**Toxoplasma gondii RNA recognition motif-containing protein (TGGT1_321500)**

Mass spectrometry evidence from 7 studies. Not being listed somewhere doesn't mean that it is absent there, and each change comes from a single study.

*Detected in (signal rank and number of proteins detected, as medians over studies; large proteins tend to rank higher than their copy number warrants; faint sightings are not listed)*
- tachyzoites | #79 of 4400 (3 studies, 47 to 150)
- cultured cells | #65 of 2600 (1 study)

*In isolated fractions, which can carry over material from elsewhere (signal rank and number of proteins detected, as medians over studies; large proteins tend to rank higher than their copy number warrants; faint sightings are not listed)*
- tachyzoites, cytoskeleton | #180 of 980 (1 study)

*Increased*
- cultured human cells | Toxoplasma gondii infection vs uninfected | quantified only in infected (n=6)

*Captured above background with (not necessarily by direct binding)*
- anti-HA immunoprecipitations from Toxoplasma gondii tachyzoites | SDHB-HA pull-down vs QCR2-HA pull-down | 2.2x (n=4)

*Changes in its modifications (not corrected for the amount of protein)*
- S47 phosphorylation (TGGT1_321500): extracellular RH ΔKu80 Toxoplasma gondii tachyzoites harvested from human foreskin fibroblast cultures | RON13 knock-down vs parental ΔKu80 strain | 4.9x higher (n=4)